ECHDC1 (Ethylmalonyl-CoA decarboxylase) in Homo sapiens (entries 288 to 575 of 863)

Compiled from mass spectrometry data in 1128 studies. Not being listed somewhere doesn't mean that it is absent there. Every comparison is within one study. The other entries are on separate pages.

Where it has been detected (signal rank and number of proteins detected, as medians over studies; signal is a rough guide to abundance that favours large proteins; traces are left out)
• NB1 cells; #2200 of 8300 (2 studies, 2000 to 2500)
• BT-549 cells; #1700 of 4800 (3 studies, 1400 to 2000)
• iPSC-derived dopaminergic neurons; #2300 of 8800 (1 study)
• SD-1 cells; #1900 of 5700 (1 study)
• KYSE-270 cells; #2300 of 8300 (1 study)
• intrahepatic cholangiocarcinoma cell lines; #1300 of 2700 (1 study)
• SK-MEL-147 cells; #2200 of 8000 (1 study)
• medulloblastoma tumor; #2300 of 8300 (1 study)
• CD8+ T cell clones; #1300 of 2800 (1 study)
• induced pluripotent stem cells; #2200 of 7700 (15 studies, middle half 2000 to 2500)
• T-REx-293 cells; #2100 of 7100 (2 studies, 1900 to 2300)
• tonsil; #1800 of 5000 (1 study)
• interventricular septum; #1800 of 5400 (1 study)
• pancreatic stroma; #1800 of 5300 (1 study)
• osteoblasts; #2100 of 7100 (1 study)
• PeTa cells; #1500 of 3700 (1 study)
• ME-1 cells; #1900 of 5800 (1 study)
• JJN-3 cells; #2300 of 8400 (1 study)
• SUM159PT cells; #1900 of 5600 (5 studies, 750 to 2100)
• monocyte-derived mature dendritic cells (Homo sapiens with Human alphaherpesvirus 2); #1600 of 3900 (1 study)
• urinary bladder; #1400 of 3100 (2 studies, 1100 to 1700)
• thrombus; #1200 of 2300 (1 study)
• RPE1 cells; #1600 of 3800 (4 studies, 1200 to 1800)
• ML-2 cells; #1900 of 5800 (1 study)
• mature monocyte-derived dendritic cells (Homo sapiens with human herpesvirus 2); #1600 of 3800 (1 study)
• QBI-293 cells; #2100 of 7000 (1 study)
• AsPC-1 cells; #2100 of 6700 (1 study)
• SU-DIPGXIII cells; #1300 of 2600 (1 study)
• MDA-MB-231-LM2 cells; #1900 of 5600 (1 study)
• U2OS cells; #1900 of 5400 (17 studies, middle half 1500 to 2200)
• Burkitt lymphoma tumor; #1800 of 4900 (1 study)
• iPSC-derived neural cells; #2300 of 8300 (1 study)
• A431 cells; #2000 of 6200 (4 studies, 1400 to 3000)
• stratum corneum; #1500 of 3500 (1 study)
• endothelial colony forming cells; #2400 of 8300 (1 study)
• LS1034 cells; #2300 of 7900 (1 study)
• THP-1 macrophages (Homo sapiens with Vaccinia virus); #2200 of 7200 (1 study)
• entorhinal cortex; #1800 of 4800 (1 study)
• Tig120 fibroblasts; #1500 of 3500 (1 study)
• SEM cells; #2300 of 8100 (1 study)
• epidermis of skin equivalent; #1600 of 3700 (1 study)
• Huh7 cells; #2200 of 7400 (9 studies, middle half 1500 to 2600)
• 293T cells (Homo sapiens with Severe acute respiratory syndrome coronavirus 2); #2300 of 7600 (1 study)
• cartilage chondrocytes; #1400 of 3100 (1 study)
• NCI-H292 cells; #1200 of 2000 (1 study)
• substantia nigra; #1900 of 5000 (2 studies, 1300 to 2400)
• HUVEC-CS cells; #2000 of 5900 (1 study)
• cardiac fibroblasts; #1500 of 3200 (2 studies)
• neural progenitor cells; #2200 of 7300 (3 studies, 2000 to 2300)
• mammary epithelial and breast cancer cell lines; #1700 of 4300 (1 study)
• mature monocyte-derived dendritic cells; #1600 of 3800 (1 study)
• MM.1S cells; #2000 of 5900 (7 studies, 1600 to 2600)
• right atrial appendage; #1700 of 3900 (1 study)
• OECM-1 cells; #2200 of 6700 (1 study)
• acute myeloid leukemia cells; #1700 of 4300 (1 study)
• UMRC-2 cells; #1300 of 2400 (1 study)
• macrophages; #1600 of 3600 (2 studies, 1400 to 1800)
• lymph node; #1200 of 2000 (1 study)
• HT-1080 cells; #1900 of 5000 (5 studies, 1400 to 2100)
• KG-1 cells; #2100 of 6000 (1 study)
• ovarian carcinoma; #1800 of 4400 (1 study)
• pancreatic cancer cells; #2100 of 6300 (3 studies, 1500 to 2700)
• iPSC-derived cardiomyocyte differentiation culture; #1800 of 4400 (1 study)
• bone marrow mesenchymal stem cells; #2000 of 5500 (2 studies, 1900 to 2000)
• intestinal epithelial cell monolayers; #2000 of 5500 (1 study)
• BT40 cells; #1800 of 4600 (1 study)
• nasal epithelium ALI culture (Homo sapiens with Severe acute respiratory syndrome coronavirus 2); #1800 of 4300 (1 study)
• HBEC3-KT cells; #1800 of 4600 (1 study)
• cerebral organoids; #2300 of 7200 (4 studies, 1900 to 3200)
• HEK293 cells; #2200 of 6800 (37 studies, middle half 1800 to 2800)
• SK-MEL-239 cells; #1800 of 4700 (1 study)
• nasal epithelium ALI culture; #1800 of 4300 (1 study)
• monocyte-derived mature dendritic cells (Homo sapiens with Human alphaherpesvirus 1); #1700 of 3900 (1 study)
• renal proximal tubular epithelial cells; #2300 of 7500 (1 study)
• A549 cells (Homo sapiens with Influenza A virus); #2300 of 7100 (4 studies, 1500 to 4500)
• LPS141 cells; #2200 of 6600 (1 study)
• renal proximal tubular epithelial cells (Homo sapiens with BK polyomavirus); #2300 of 7500 (1 study)
• mesangial cells; #2200 of 6800 (1 study)
• esophagus; #1800 of 4600 (4 studies, 970 to 2200)
• osteosarcoma cells; #2300 of 7100 (1 study)
• luminal progenitor cells; #2100 of 5800 (1 study)
• HEK293T cells; #2000 of 5600 (39 studies, middle half 1700 to 2500)
• astrocytes; #1900 of 4800 (2 studies, 1300 to 2400)
• CuFi-5 cells; #1600 of 3700 (1 study)
• coronary artery smooth muscle cells; #1600 of 3600 (2 studies, 1300 to 2000)
• IGROV1 cells; #2000 of 5200 (1 study)
• sensorimotor cortex; #1500 of 3200 (1 study)
• glomerulus; #1500 of 2900 (2 studies, 1300 to 1700)
• olfactory neuroepithelial cells; #1500 of 2900 (1 study)
• SET-2 cells; #2100 of 5900 (1 study)
• skeletal muscle; #1500 of 3200 (7 studies, 680 to 2800)
• THP-1 cells (Homo sapiens with Mycobacterium marinum); #1500 of 3100 (1 study)
• COR-L24 cells; #2500 of 8500 (1 study)
• gastric cancer cell lines; #2400 of 7500 (1 study)
• Calu-3 cells; #2400 of 7400 (2 studies, 2300 to 2400)
• T24 cells; #2100 of 5700 (3 studies, 1900 to 2200)
• DAOY cells; #2100 of 5900 (2 studies, 1500 to 2700)
• embryoid bodies; #2300 of 7200 (1 study)
• SaOS-2 cells; #2000 of 5400 (2 studies, 1700 to 2300)
• H292 cells; #1100 of 1700 (1 study)
• OV81.2 cells; #2300 of 7200 (1 study)
• monocyte-derived mature dendritic cells; #1700 of 3900 (1 study)
• C1R cells; #1300 of 2200 (1 study)
• ileum; #1600 of 3500 (1 study)
• ChiPS4 cells; #1700 of 3900 (1 study)
• CD34+ hematopoietic stem/progenitor cells; #2300 of 7000 (1 study)
• blood neutrophils; #1700 of 3900 (8 studies, middle half 1400 to 2000)
• medulloblastoma; #2400 of 7700 (2 studies, 2200 to 2700)
• A549 cells; #2200 of 6400 (25 studies, middle half 2000 to 2600)
• A549 cells (Homo sapiens with Severe acute respiratory syndrome coronavirus 2); #2200 of 6000 (2 studies, 2000 to 2400)
• AMO-1 cells; #2000 of 5300 (1 study)
• fibroblasts (Homo sapiens with Murine respirovirus); #2400 of 7300 (1 study)
• RT-112 cells; #1400 of 2600 (2 studies, 1400 to 1500)
• cerebellum; #1700 of 3700 (5 studies, 1700 to 2300)
• ERα-CALUX cells; #1900 of 4700 (1 study)
• Patu-T cells; #1500 of 2800 (1 study)
• N/TERT-1 keratinocytes; #2400 of 6900 (1 study)
• Calu-3 cells (Homo sapiens with Severe acute respiratory syndrome coronavirus 2); #2400 of 7400 (4 studies, 2200 to 3300)
• carotid atherosclerotic plaque; #1900 of 4400 (1 study)
• 293T cells; #2100 of 5400 (2 studies, 1900 to 2200)
• DKFZ-BT40 cells; #2100 of 5600 (1 study)
• pancreatic duct-like organoids; #2100 of 5200 (2 studies, 2000 to 2100)
• dermal lymphatic endothelial cells; #1900 of 4600 (1 study)
• stem cell-derived cerebral organoids; #2100 of 5600 (1 study)
• air-liquid interface bronchial epithelial cultures (Homo sapiens with Rhinovirus C); #1300 of 1900 (1 study)
• MOLT-16 cells; #1700 of 3400 (1 study)
• skin mast cells; #1600 of 2900 (1 study)
• BJ-5ta cells; #2300 of 6400 (1 study)
• BxPC-3 cells; #1400 of 2400 (1 study)
• mesenchymal stem cells; #2300 of 6300 (3 studies, 2100 to 2500)
• fibroblasts; #2400 of 6800 (5 studies, 1100 to 3100)
• hCMEC/D3 cells; #2100 of 5500 (2 studies, 1900 to 2300)
• SCC13 cells; #1900 of 4400 (1 study)
• liver endothelial cells; #2700 of 8400 (1 study)
• A1847 cells; #1900 of 4400 (1 study)
• colorectal adenoma; #2100 of 5200 (2 studies, 1300 to 2900)
• bone marrow stromal stem cells; #1800 of 3700 (1 study)
• CCRF-CEM cells; #1800 of 3600 (1 study)
• HMC3 cells; #2600 of 8100 (2 studies, 2200 to 3100)
• MIA PaCa-2 cells; #2300 of 6100 (9 studies, middle half 2000 to 2600)
• KM12 cells; #2200 of 5500 (2 studies, 1900 to 2400)
• fibroblasts (Homo sapiens with human cytomegalovirus); #2400 of 6600 (1 study)
• craniopharyngioma; #2100 of 5300 (1 study)
• RCC4 cells; #2300 of 6300 (1 study)
• activated CD4+ T cells; #1700 of 3400 (1 study)
• giant cell tumor of bone cells; #2500 of 7000 (1 study)
• NCI-H23 cells; #2200 of 5400 (2 studies, 1500 to 2800)
• valve interstitial cells; #2600 of 7600 (1 study)
• NCI-H1975 cells; #2600 of 7900 (1 study)
• iPSC-derived midbrain dopaminergic neurons; #2400 of 6800 (2 studies, 1800 to 3100)
• RD cells; #2600 of 7700 (2 studies, 1800 to 3400)
• HEK293A cells; #2000 of 4400 (1 study)
• MRC-5 cells; #2000 of 4700 (2 studies, 1600 to 2500)
• podocytes; #1600 of 2900 (1 study)
• ovarian tumor; #2600 of 7300 (3 studies, 2200 to 3200)
• embryonic stem cells; #2500 of 7200 (5 studies, 1600 to 3300)
• pancreatic stellate cells; #1900 of 4200 (1 study)
• limbal epithelial stem cells; #1900 of 4100 (1 study)
• urothelial tumoroids; #1800 of 3800 (1 study)
• lentoid bodies; #2800 of 8700 (1 study)
• middle temporal gyrus; #1700 of 3200 (1 study)
• coronary artery endothelial cells; #2100 of 4800 (2 studies)
• 3D bone model; #1700 of 3300 (1 study)
• CA1 region of hippocampus; #2200 of 5300 (1 study)
• high-grade glioma; #1800 of 3500 (2 studies, 1600 to 2000)
• K562 cells; #2400 of 6200 (20 studies, middle half 1800 to 2800)
• N/TERT keratinocytes; #2100 of 4700 (1 study)
• OPM-2 cells; #2700 of 8100 (1 study)
• TEX cells; #2500 of 6800 (1 study)
• Huh7 cells (Homo sapiens with SARS coronavirus); #2500 of 6500 (1 study)
• meninges; #1700 of 3100 (1 study)
• A549-ACE2 cells (Homo sapiens with Severe acute respiratory syndrome coronavirus 2); #2200 of 5200 (3 studies, 2000 to 2600)
• ALL-SIL cells; #1800 of 3300 (1 study)
• pelvis bone marrow; #2300 of 5500 (1 study)
• oral squamous cell carcinoma; #2100 of 4600 (1 study)
• pleura; #2300 of 5500 (1 study)
• prefrontal cortex; #2900 of 8500 (1 study)
• BLM cells; #2700 of 7700 (1 study)
• ACHN cells; #1800 of 3400 (1 study)
• imBMEP-A cells; #1800 of 3500 (1 study)
• HFFF-TERT fibroblasts (Homo sapiens with Human betaherpesvirus 5); #2600 of 7000 (2 studies, 2500 to 2700)
• adrenal medulla; #1500 of 2400 (1 study)
• iPSC-derived neurons; #2600 of 6800 (6 studies, 850 to 3700)
• A2780 cells; #2700 of 7300 (3 studies, 1600 to 3300)
• KARPAS-45 cells; #1800 of 3400 (1 study)
• HaCaT cells; #2400 of 5800 (5 studies, 1500 to 3000)
• mature monocyte-derived dendritic cells (Homo sapiens with human herpesvirus 1); #1900 of 3800 (1 study)
• H460 cells; #2500 of 6500 (1 study)
• tumor pericytes; #2300 of 5600 (1 study)
• SW480 cells; #2600 of 6900 (7 studies, 850 to 4100)
• breast tumor; #2100 of 4600 (5 studies, 1100 to 2500)
• glioma stem cells; #2900 of 8500 (2 studies, 2500 to 3300)
• TT cells; #2800 of 8100 (1 study)
• HFFF2 cells; #2600 of 6700 (1 study)
• sonicate fluid; #1700 of 2700 (1 study)
• skin fibroblasts; #2000 of 3900 (8 studies, middle half 1700 to 2200)
• HPAC cells; #2500 of 6100 (1 study)
• SK-HEP-1 cells; #1900 of 3600 (1 study)
• HUVEC; #2600 of 6500 (5 studies, 1600 to 4000)
• Caki-1 cells; #1800 of 3400 (1 study)
• hippocampus; #2100 of 4200 (3 studies, 960 to 2800)
• MDA-MB-231 cells; #2200 of 4900 (27 studies, middle half 1800 to 2400)
• A549 cells (Homo sapiens with Influenza B virus); #2300 of 5300 (1 study)
• Ewing sarcoma xenograft tumors (Homo sapiens with Mus musculus); #2400 of 5600 (1 study)
• aortic valve; #2000 of 3800 (1 study)
• pancreatic β-like cell spheroids; #1600 of 2400 (1 study)
• bladder cancer cell lines; #2200 of 4900 (1 study)
• A549-ACE2 cells; #2300 of 5100 (3 studies, 1900 to 2500)
• Huh7 cells (Homo sapiens with MERS coronavirus); #2700 of 6900 (1 study)
• OMM2.5 cells; #1900 of 3400 (1 study)
• astrocytes (Homo sapiens with Severe acute respiratory syndrome coronavirus 2); #2400 of 5600 (1 study)
• brain microvascular endothelial cells; #2300 of 4900 (5 studies, 1900 to 3200)
• HaCaT cells (Homo sapiens with Human alphaherpesvirus 1); #2500 of 5800 (1 study)
• myotubes; #1900 of 3500 (2 studies, 1400 to 2400)
• astrocytes (Homo sapiens with Human immunodeficiency virus 1 with Severe acute respiratory syndrome coronavirus 2); #2400 of 5600 (1 study)
• umbilical vein endothelial cells; #2400 of 5600 (4 studies, 1500 to 3000)
• ascending colon; #1500 of 2300 (1 study)
• MO3.13 cells; #1800 of 3200 (1 study)
• articular chondrocytes; #2800 of 7200 (1 study)
• CD34+ bone marrow cells; #2100 of 4100 (1 study)
• stem cell-derived islets; #2200 of 4700 (1 study)
• HSB-2 cells; #1900 of 3300 (1 study)
• MRC-5 cells (Homo sapiens with Simian adenovirus Y25 with Severe acute respiratory syndrome coronavirus 2); #2500 of 5900 (1 study)
• A549 cells (Homo sapiens with Simian adenovirus Y25 with Severe acute respiratory syndrome coronavirus 2); #2600 of 6400 (1 study)
• MD55A3 cells; #2900 of 7700 (1 study)
• MUTZ-3 cells; #2100 of 4200 (1 study)
• urothelial cells; #2800 of 7500 (1 study)
• PEER cells; #1900 of 3400 (1 study)
• LP-1 cells; #3000 of 8100 (1 study)
• SUIT-2 cells; #1600 of 2300 (2 studies, 1400 to 1700)
• HPDE cells; #1700 of 2500 (1 study)
• RPTEC/TERT1 cells; #1900 of 3300 (2 studies, 1700 to 2100)
• A-498 cells; #2800 of 7400 (1 study)
• cancer cell lines; #2800 of 6900 (2 studies, 1600 to 4000)
• urothelial cells (Homo sapiens with BK polyomavirus); #2900 of 7500 (1 study)
• esophageal epithelium; #1700 of 2500 (1 study)
• MKL-1 cells (Homo sapiens with Merkel cell polyomavirus); #2100 of 3900 (1 study)
• 1BR3-hTERT cells; #2900 of 7400 (1 study)
• hepatocyte-like cells; #1900 of 3300 (1 study)
• neutrophils; #1900 of 3200 (3 studies, 1800 to 2000)
• H441 cells; #3000 of 7700 (2 studies, 2800 to 3100)
• pancreatic tumor epithelium; #1900 of 3200 (1 study)
• IMR-90 cells; #2900 of 7500 (1 study)
• brain endothelial cells; #3100 of 8500 (1 study)
• iPSC-derived neuronal cells; #3000 of 7600 (1 study)
• SH-SY5Y cells; #3000 of 7500 (11 studies, middle half 2700 to 3900)
• metastatic pancreatic ductal adenocarcinoma tumor; #2800 of 7000 (1 study)
• UPMM3 cells; #1900 of 3200 (1 study)
• aortic endothelial cells; #2700 of 6100 (2 studies, 2200 to 3100)
• AC16 cells; #2800 of 6500 (2 studies, 2700 to 2800)
• A549-hACE2 cells; #2800 of 6700 (1 study)
• CD4+ CAR-T cells; #2400 of 5100 (1 study)
• Hs 578T cells; #2600 of 5600 (2 studies, 2100 to 3000)
• SU.86.86 cells; #3100 of 7900 (1 study)
• MCF7 cells; #2800 of 6500 (12 studies, middle half 2600 to 3500)
• HD-MB03 cells; #2300 of 4300 (2 studies, 2100 to 2400)
• iPS cells; #2300 of 4300 (3 studies, 1800 to 3000)
• cardiac endothelial cells; #3200 of 8400 (1 study)
• NCI-H1568 cells; #2900 of 7200 (1 study)
• A375 cells; #2700 of 6200 (10 studies, middle half 2600 to 2800)
• iPSC-derived myoblasts; #2600 of 5700 (1 study)
• trophectoderm stem cells; #1900 of 3000 (1 study)
• HCCLM3 cells; #2700 of 5800 (1 study)
• cultured cancer cells; #3200 of 8300 (1 study)
• HPB-ALL cells; #2000 of 3200 (1 study)
• JSQ-3 cells; #2000 of 3300 (1 study)
• SCaBER cells; #2600 of 5400 (1 study)
• dentate gyrus; #2400 of 4900 (1 study)
• A431/CCKBR cells; #2100 of 3500 (1 study)
• lung microvascular endothelial cells; #2400 of 4600 (1 study)
• A549-hACE2 cells (Homo sapiens with Severe acute respiratory syndrome coronavirus 2); #2900 of 6700 (1 study)
• iPSC-derived cardiac cells; #2900 of 6800 (1 study)
• pluripotent stem cells; #2600 of 5600 (1 study)
• thymus; #2000 of 3100 (1 study)
• TIG-3 cells; #2900 of 6700 (1 study)
• blood outgrowth endothelial cells; #3200 of 8300 (1 study)
• pancreatic neuroendocrine neoplasm; #3000 of 7000 (1 study)
• SW48 cells; #2100 of 3400 (1 study)
• proximal tubular epithelial cells; #2800 of 6400 (1 study)
• spleen; #2000 of 3200 (1 study)
• P12-ICHIKAWA cells; #2100 of 3300 (1 study)
• SW480 and SW620 cells; #2200 of 3700 (1 study)
• Huh-7 Lunet cells; #1900 of 2700 (1 study)
• Ramos cells; #2400 of 4500 (5 studies, 1600 to 3500)
• HFFF2 cells (Homo sapiens with Human betaherpesvirus 5); #3000 of 6800 (1 study)
• olfactory mucosa; #2100 of 3300 (1 study)
• paraganglioma; #2100 of 3500 (1 study)
• circulating osteoprogenitor cells; #1900 of 2900 (1 study)